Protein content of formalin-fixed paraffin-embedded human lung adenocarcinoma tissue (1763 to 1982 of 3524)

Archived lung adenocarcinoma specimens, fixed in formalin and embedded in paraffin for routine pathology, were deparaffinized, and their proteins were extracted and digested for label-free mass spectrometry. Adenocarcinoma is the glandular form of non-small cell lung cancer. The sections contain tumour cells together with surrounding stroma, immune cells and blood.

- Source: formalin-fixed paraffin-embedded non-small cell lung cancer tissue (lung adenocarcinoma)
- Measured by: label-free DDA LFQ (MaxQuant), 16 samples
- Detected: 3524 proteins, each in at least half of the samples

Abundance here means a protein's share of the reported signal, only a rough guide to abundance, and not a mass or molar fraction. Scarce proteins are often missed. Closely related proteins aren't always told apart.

- NCEH1 (Neutral cholesterol ester hydrolase 1)	43 ppm
- CD163 (Scavenger receptor cysteine-rich type 1 protein M130)	43 ppm
- ACTL6A (Actin-like protein 6A)	43 ppm
- TNS3 (Tensin-3)	43 ppm, seen in 15 of 16
- BID (BH3-interacting domain death agonist)	43 ppm
- FIS1 (Mitochondrial fission 1 protein)	43 ppm
- EDF1 (Endothelial differentiation-related factor 1)	43 ppm, seen in 15 of 16
- GNG5 (Guanine nucleotide-binding protein G(I)/G(S)/G(O) subunit gamma-5)	43 ppm, seen in 13 of 16
- SMARCA4 (SWI/SNF-related matrix-associated actin-dependent regulator of chromatin subfamily A member 4)	43 ppm
- AKAP12 (A-kinase anchor protein 12)	43 ppm
- RAB8B (Ras-related protein Rab-8B)	43 ppm
- EMC1 (ER membrane protein complex subunit 1)	43 ppm
- PTGIS (Prostacyclin synthase)	43 ppm
- ITGA3 (Integrin alpha-3)	43 ppm
- PDCD10 (Programmed cell death protein 10)	43 ppm
- KPNA4 (Importin subunit alpha-3)	43 ppm
- SPAG9 (C-Jun-amino-terminal kinase-interacting protein 4)	43 ppm
- EPB42 (Protein 4.2)	43 ppm, seen in 15 of 16
- C1R (Complement C1r subcomponent)	43 ppm
- FUBP3 (Far upstream element-binding protein 3)	43 ppm
- INF2 (Inverted formin-2)	43 ppm
- ARPC5L (Actin-related protein 2/3 complex subunit 5-like protein)	42 ppm
- HPCAL1/HPCA (Hippocalcin-like protein 1)	42 ppm
- SEC24D (Protein transport protein Sec24D)	42 ppm, seen in 15 of 16
- BLMH (Bleomycin hydrolase)	42 ppm
- AIP (AH receptor-interacting protein)	42 ppm
- GOLGA3 (Golgin subfamily A member 3)	42 ppm
- MCAM (Cell surface glycoprotein MUC18)	42 ppm
- IGHA2 (Immunoglobulin heavy constant alpha 2 (A2m marker))	42 ppm, seen in 8 of 16
- WAS (Actin nucleation-promoting factor WAS)	42 ppm
- EFEMP2 (EGF-containing fibulin-like extracellular matrix protein 2)	42 ppm, seen in 15 of 16
- PAK1 (Serine/threonine-protein kinase PAK 1)	42 ppm
- ROCK2 (Rho-associated protein kinase 2)	42 ppm
- NCF1/NCF1B/NCF1C (Neutrophil cytosol factor 1)	42 ppm
- GNPDA1 (Glucosamine-6-phosphate deaminase 1)	41 ppm
- RAB18 (Ras-related protein Rab-18)	41 ppm
- TFAM (Transcription factor A, mitochondrial)	41 ppm
- CA3 (Carbonic anhydrase 3)	41 ppm, seen in 15 of 16
- UBE2V1 (Ubiquitin-conjugating enzyme E2 variant 1)	41 ppm
- HMOX1 (Heme oxygenase 1)	41 ppm
- GSTM1 (Glutathione S-transferase Mu 1)	41 ppm, seen in 15 of 16
- CUL4B (Cullin-4B)	41 ppm
- CPVL (Probable serine carboxypeptidase CPVL)	41 ppm
- CDH5 (Cadherin-5)	41 ppm, seen in 8 of 16
- DNAJC13 (DnaJ homolog subfamily C member 13)	41 ppm
- DPP4 (Dipeptidyl peptidase 4)	41 ppm
- FXR1 (RNA-binding protein FXR1)	41 ppm, seen in 15 of 16
- COPS6 (COP9 signalosome complex subunit 6)	41 ppm
- DYSF (Dysferlin)	41 ppm
- AGFG1 (Arf-GAP domain and FG repeat-containing protein 1)	41 ppm, seen in 15 of 16
- DUSP3 (Dual specificity protein phosphatase 3)	41 ppm
- SRSF10 (Serine/arginine-rich splicing factor 10)	41 ppm
- TOMM40 (Mitochondrial import receptor subunit TOM40 homolog)	41 ppm, seen in 15 of 16
- NUP205 (Nuclear pore complex protein Nup205)	41 ppm
- DDI2 (Protein DDI1 homolog 2)	40 ppm
- SORBS3 (Vinexin)	40 ppm
- STING1 (Stimulator of interferon genes protein)	40 ppm, seen in 15 of 16
- CISD1 (CDGSH iron-sulfur domain-containing protein 1)	40 ppm
- EIF2AK2 (Interferon-induced, double-stranded RNA-activated protein kinase)	40 ppm
- DPM1 (Dolichol-phosphate mannosyltransferase subunit 1)	40 ppm
- CNOT1 (CCR4-NOT transcription complex subunit 1)	40 ppm
- UBE2D3/UBE2D2 (Ubiquitin-conjugating enzyme E2 D3)	40 ppm, seen in 12 of 16
- GALNT2 (Polypeptide N-acetylgalactosaminyltransferase 2)	40 ppm
- TBXAS1 (Thromboxane-A synthase)	40 ppm
- SEC23IP (SEC23-interacting protein)	40 ppm
- ATP1B3 (Sodium/potassium-transporting ATPase subunit beta-3)	40 ppm
- CD99 (CD99 antigen)	40 ppm, seen in 15 of 16
- ARHGEF2 (Rho guanine nucleotide exchange factor 2)	40 ppm
- SHTN1 (Shootin-1)	40 ppm
- RBM12 (RNA-binding protein 12)	39 ppm
- MYBBP1A (Myb-binding protein 1A)	39 ppm
- RAP2B (Ras-related protein Rap-2b)	39 ppm
- TGFB1I1 (Transforming growth factor beta-1-induced transcript 1 protein)	39 ppm, seen in 15 of 16
- LAMC2 (Laminin subunit gamma-2)	39 ppm
- TJP2 (Tight junction protein 2)	39 ppm
- DNAJB1 (DnaJ homolog subfamily B member 1)	39 ppm
- PRKRA (Interferon-inducible double-stranded RNA-dependent protein kinase activator A)	39 ppm
- THOP1 (Thimet oligopeptidase)	39 ppm, seen in 13 of 16
- NAE1 (NEDD8-activating enzyme E1 regulatory subunit)	39 ppm
- NUBP2 (Cytosolic Fe-S cluster assembly factor NUBP2)	39 ppm, seen in 14 of 16
- SPCS3 (Signal peptidase complex subunit 3)	39 ppm
- SCAMP3 (Secretory carrier-associated membrane protein 3)	39 ppm, seen in 15 of 16
- ACADS (Short-chain specific acyl-CoA dehydrogenase, mitochondrial)	39 ppm
- F11R (Junctional adhesion molecule A)	39 ppm
- DPYD (Dihydropyrimidine dehydrogenase [NADP(+)])	39 ppm
- ALDH4A1 (Delta-1-pyrroline-5-carboxylate dehydrogenase, mitochondrial)	39 ppm
- CISD2 (CDGSH iron-sulfur domain-containing protein 2)	39 ppm
- MCM3 (DNA replication licensing factor MCM3)	39 ppm
- PRKAA1 (5'-AMP-activated protein kinase catalytic subunit alpha-1)	39 ppm
- ACSF2 (Medium-chain acyl-CoA ligase ACSF2, mitochondrial)	39 ppm
- ADD3 (Gamma-adducin)	39 ppm
- VBP1 (Prefoldin subunit 3)	39 ppm
- TCIRG1 (V-type proton ATPase 116 kDa subunit a 3)	39 ppm
- SDCBP (Syntenin-1)	39 ppm
- ECE1 (Endothelin-converting enzyme 1)	39 ppm
- BPI (Bactericidal permeability-increasing protein)	39 ppm, seen in 13 of 16
- HTRA1 (Serine protease HTRA1)	39 ppm
- CST3 (Cystatin-C)	38 ppm, seen in 13 of 16
- GMFB (Glia maturation factor beta)	38 ppm
- LAMTOR5 (Ragulator complex protein LAMTOR5)	38 ppm
- BRK1 (Protein BRICK1)	38 ppm, seen in 15 of 16
- CCDC124 (Coiled-coil domain-containing protein 124)	38 ppm
- PDCD5 (Programmed cell death protein 5)	38 ppm
- UBTF (Nucleolar transcription factor 1)	38 ppm
- LUC7L3 (Luc7-like protein 3)	38 ppm
- ALCAM (CD166 antigen)	38 ppm
- ARFIP1 (Arfaptin-1)	38 ppm
- BDH2 (Dehydrogenase/reductase SDR family member 6)	38 ppm
- NIPSNAP3A (Protein NipSnap homolog 3A)	38 ppm
- PALM2AKAP2 (PALM2-AKAP2 fusion protein)	38 ppm
- PIP4K2A (Phosphatidylinositol 5-phosphate 4-kinase type-2 alpha)	38 ppm
- MEMO1 (Protein MEMO1)	38 ppm, seen in 15 of 16
- SH3BP1 (SH3 domain-binding protein 1)	38 ppm
- TOMM22 (Mitochondrial import receptor subunit TOM22 homolog)	38 ppm
- PDCD4 (Programmed cell death protein 4)	38 ppm
- SCEL (Sciellin)	38 ppm
- CTSL (Procathepsin L)	37 ppm, seen in 15 of 16
- HS1BP3 (HCLS1-binding protein 3)	37 ppm
- LAMTOR1 (Ragulator complex protein LAMTOR1)	37 ppm
- FHL2 (Four and a half LIM domains protein 2)	37 ppm, seen in 14 of 16
- SLTM (SAFB-like transcription modulator)	37 ppm, seen in 14 of 16
- PFDN5 (Prefoldin subunit 5)	37 ppm
- RBM25 (RNA-binding protein 25)	37 ppm
- CRKL (Crk-like protein)	37 ppm
- SGPL1 (Sphingosine-1-phosphate lyase 1)	37 ppm
- CPT1A (Carnitine O-palmitoyltransferase 1, liver isoform)	37 ppm
- KRT15 (Keratin 15)	37 ppm
- IGHV1-69 (Immunoglobulin heavy variable 1-69)	37 ppm, seen in 12 of 16
- PRPF6 (Pre-mRNA-processing factor 6)	37 ppm, seen in 15 of 16
- FABP3 (Fatty acid-binding protein, heart)	37 ppm, seen in 15 of 16
- MAPK14 (Mitogen-activated protein kinase 14)	37 ppm
- PMVK (Phosphomevalonate kinase)	37 ppm
- NEDD8 (NEDD8 ubiquitin like modifier)	37 ppm, seen in 15 of 16
- VWA1 (von Willebrand factor A domain-containing protein 1)	37 ppm
- EVL (Ena/VASP-like protein)	37 ppm, seen in 15 of 16
- LAMA3 (Laminin subunit alpha-3)	37 ppm
- SNTB1 (Beta-1-syntrophin)	37 ppm
- NDUFA4 (Cytochrome c oxidase subunit NDUFA4)	37 ppm, seen in 14 of 16
- CLIC3 (Chloride intracellular channel protein 3)	37 ppm, seen in 15 of 16
- ENTPD1 (Ectonucleoside triphosphate diphosphohydrolase 1)	37 ppm, seen in 14 of 16
- IDE (Insulin-degrading enzyme)	37 ppm
- RFTN1 (Raftlin)	37 ppm
- NDUFB9 (NADH dehydrogenase [ubiquinone] 1 beta subcomplex subunit 9)	36 ppm
- PSME3 (Proteasome activator complex subunit 3)	36 ppm
- SEPTIN6 (Septin-6)	36 ppm
- RBM4/RBM4B (RNA-binding protein 4)	36 ppm
- PPIL1 (Peptidyl-prolyl cis-trans isomerase-like 1)	36 ppm, seen in 15 of 16
- YKT6 (Synaptobrevin homolog YKT6)	36 ppm
- AIMP2 (Aminoacyl tRNA synthase complex-interacting multifunctional protein 2)	36 ppm
- RDH11 (Retinol dehydrogenase 11)	36 ppm, seen in 15 of 16
- STK4 (Serine/threonine-protein kinase 4)	36 ppm
- TMEM65 (Transmembrane protein 65)	36 ppm, seen in 9 of 16
- ABI1 (Abl interactor 1)	36 ppm
- SEPTIN8 (Septin-8)	36 ppm
- SCGB1A1 (Uteroglobin)	36 ppm, seen in 10 of 16
- SCAMP2 (Secretory carrier-associated membrane protein 2)	36 ppm
- GNA13 (Guanine nucleotide-binding protein subunit alpha-13)	36 ppm
- NDUFB10 (NADH dehydrogenase [ubiquinone] 1 beta subcomplex subunit 10)	36 ppm
- ACOT1/ACOT2 (Acyl-coenzyme A thioesterase 1)	36 ppm
- COPS2 (COP9 signalosome complex subunit 2)	36 ppm
- CSNK2B (Casein kinase II subunit beta)	36 ppm, seen in 14 of 16
- TIAL1 (Nucleolysin TIAR)	36 ppm
- ADPGK (ADP-dependent glucokinase)	35 ppm
- PNPT1 (Polyribonucleotide nucleotidyltransferase 1, mitochondrial)	35 ppm
- CYP27A1 (Sterol 26-hydroxylase, mitochondrial)	35 ppm
- GUK1 (Guanylate kinase)	35 ppm
- ISYNA1 (Inositol-3-phosphate synthase 1)	35 ppm
- GPX4 (Phospholipid hydroperoxide glutathione peroxidase GPX4)	35 ppm, seen in 15 of 16
- C8G (Complement component C8 gamma chain)	35 ppm
- EPN1 (Epsin-1)	35 ppm, seen in 14 of 16
- CCDC158 (Coiled-coil domain-containing protein 158)	35 ppm, seen in 8 of 16
- WASF2 (Actin-binding protein WASF2)	35 ppm, seen in 15 of 16
- GFM1 (Elongation factor G, mitochondrial)	35 ppm
- RALB (Ras-related protein Ral-B)	35 ppm, seen in 14 of 16
- FAM114A1 (Protein NOXP20)	35 ppm, seen in 15 of 16
- PYM1 (Partner of Y14 and mago)	35 ppm
- CPA3 (Mast cell carboxypeptidase A)	35 ppm
- MCCC1 (Methylcrotonoyl-CoA carboxylase subunit alpha, mitochondrial)	35 ppm
- TCEA1 (Transcription elongation factor A protein 1)	35 ppm
- SNX12 (Sorting nexin-12)	35 ppm
- MMUT (Methylmalonyl-CoA mutase, mitochondrial)	35 ppm
- PFDN6 (Prefoldin subunit 6)	35 ppm
- RPS27L (Ribosomal protein eS27-like)	35 ppm, seen in 14 of 16
- NDUFA13 (NADH dehydrogenase [ubiquinone] 1 alpha subcomplex subunit 13)	35 ppm
- PNPO (Pyridoxine-5'-phosphate oxidase)	35 ppm
- COL5A1 (Collagen alpha-1(V) chain)	35 ppm, seen in 12 of 16
- HMGCL (Hydroxymethylglutaryl-CoA lyase, mitochondrial)	35 ppm
- ACE (Angiotensin-converting enzyme)	35 ppm, seen in 15 of 16
- POLR2B (DNA-directed RNA polymerase II subunit RPB2)	35 ppm
- CSK (Tyrosine-protein kinase CSK)	35 ppm
- SLFN5 (Schlafen family member 5)	34 ppm
- AK4 (Adenylate kinase 4, mitochondrial)	34 ppm, seen in 15 of 16
- SAP18 (Histone deacetylase complex subunit SAP18)	34 ppm, seen in 15 of 16
- FEN1 (Flap endonuclease 1)	34 ppm, seen in 15 of 16
- PLCG2 (1-phosphatidylinositol 4,5-bisphosphate phosphodiesterase gamma-2)	34 ppm
- ENAH (Protein enabled homolog)	34 ppm
- PYCR2 (Pyrroline-5-carboxylate reductase 2)	34 ppm, seen in 15 of 16
- PCCA (Propionyl-CoA carboxylase alpha chain, mitochondrial)	34 ppm, seen in 15 of 16
- MBOAT7 (Membrane-bound acylglycerophosphatidylinositol O-acyltransferase MBOAT7)	34 ppm
- NDUFA8 (NADH dehydrogenase [ubiquinone] 1 alpha subcomplex subunit 8)	34 ppm
- SRC (Proto-oncogene tyrosine-protein kinase Src)	34 ppm, seen in 13 of 16
- HINT2 (Adenosine 5'-monophosphoramidase HINT2)	34 ppm
- ATP5ME (ATP synthase F(0) complex subunit e, mitochondrial)	34 ppm, seen in 14 of 16
- NOLC1 (Nucleolar and coiled-body phosphoprotein 1)	34 ppm
- ENSA (Alpha-endosulfine)	34 ppm
- SQSTM1 (Sequestosome-1)	34 ppm
- HSPA2 (Heat shock-related 70 kDa protein 2)	34 ppm, seen in 15 of 16
- TNXB (Tenascin XB)	34 ppm
- GM2A (Ganglioside GM2 activator)	34 ppm
- UBE2M (NEDD8-conjugating enzyme Ubc12)	34 ppm, seen in 15 of 16
- ABLIM1 (Actin-binding LIM protein 1)	34 ppm, seen in 15 of 16
- MPRIP (Myosin phosphatase Rho-interacting protein)	34 ppm
- THUMPD1 (THUMP domain-containing protein 1)	34 ppm
- MCM7 (DNA replication licensing factor MCM7)	33 ppm, seen in 14 of 16
- DYNC1LI1 (Cytoplasmic dynein 1 light intermediate chain 1)	33 ppm
- PPM1A (Protein phosphatase 1A)	33 ppm
- XPO7 (Exportin-7)	33 ppm
- UROD (Uroporphyrinogen decarboxylase)	33 ppm
- KPNA1 (Importin subunit alpha-5)	33 ppm
- ZMPSTE24 (CAAX prenyl protease 1 homolog)	33 ppm